## Oryza sativa LOC_Os03g02780, Histone H4

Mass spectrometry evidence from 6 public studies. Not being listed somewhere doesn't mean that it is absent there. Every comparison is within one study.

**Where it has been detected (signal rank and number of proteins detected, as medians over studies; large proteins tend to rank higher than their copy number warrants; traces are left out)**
- shoot  rank 13 of 4300 (1 study)
- shoot (Oryza sativa with Rhizoctonia solani)  rank 13 of 4300 (1 study)
- leaf  rank 200 of 2200 (4 studies, 79 to 940)
- leaf (Oryza sativa with Schizotetranychus oryzae)  rank 210 of 510 (1 study)
- leaf (Oryza sativa with Magnaporthe oryzae)  rank 770 of 2300 (1 study)
- cultured cells  rank 860 of 1900 (1 study)

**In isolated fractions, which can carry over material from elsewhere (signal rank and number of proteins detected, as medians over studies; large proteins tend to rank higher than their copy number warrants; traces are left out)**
- shoot, extracellular vesicles (Oryza sativa with Rhizoctonia solani)  rank 7 of 3300 (1 study)
- shoot, extracellular vesicles  rank 41 of 3900 (1 study)